nas-20 – Zinc metalloproteinase nas-20, Caenorhabditis elegans

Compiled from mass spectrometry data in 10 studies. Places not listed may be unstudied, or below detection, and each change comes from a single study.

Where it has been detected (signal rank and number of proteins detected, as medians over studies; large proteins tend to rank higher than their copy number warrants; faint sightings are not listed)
- whole organism [rank 2200 of 4200 (4 studies, 860 to 3000)]
- whole animal [rank 2300 of 4300 (1 study)]

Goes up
- single whole adult Caenorhabditis elegans worms | adult day 10 vs adult day 5 | 2.8-fold (n=10)
- soluble fraction of lysate from non-synchronized hsp-17 deletion Caenorhabditis elegans heated at 37 °C | added Sip1 vs no added chaperone | 2.2-fold (n=4)
- whole adult Caenorhabditis elegans worms fed E. coli HT115 | adult day 12 vs adult day 2, both control RNAi | 8.9-fold (n=5)

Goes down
- whole adult C. elegans worms | day 5 vs day 1 of adulthood, wild type | 5.1-fold (n=4)
- whole adult C. elegans worms | day 15 vs day 1 of adulthood, wild type | 3.3-fold (n=4)
- whole adult Caenorhabditis elegans worms fed E. coli HT115 | tif-1A RNAi vs control RNAi at adult day 12 | 3.7-fold (n=5)
- whole 4-day-old adult Caenorhabditis elegans EG1285 unc-47p::GFP GABAergic reporter worms | 200 µg/mL silica nanoparticles vs water mock control | 2.2-fold (n=6)
- 1-day-old adult Caenorhabditis elegans sek-1 mutant worms | cisplatin (300 ug/ml, 6 h) vs untreated, in sek-1 mutants | 2.2-fold (n=4)